# GPR107 – Uncharacterized protein in Gallus gallus

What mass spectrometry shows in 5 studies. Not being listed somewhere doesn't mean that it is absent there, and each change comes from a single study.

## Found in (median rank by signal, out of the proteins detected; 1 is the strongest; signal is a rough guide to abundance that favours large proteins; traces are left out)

embryonic fibroblasts  #1400 of 2300 (1 study)
chondrogenic micromass culture  #2700 of 5900 (1 study)
DT40 cells  #2800 of 6100 (1 study)
bursa of Fabricius (Gallus gallus with Reticuloendotheliosis virus)  #3100 of 5600 (1 study)

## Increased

chondrogenic micromass cultures from chicken embryonic limb bud chondroprogenitor cells | day 15 vs day 1 of chondrogenic culture | 1.6× (n=3)

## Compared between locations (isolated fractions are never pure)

Gallus gallus embryo cells | migrasomes (collagen) vs cell body | 3.1× higher (n=3)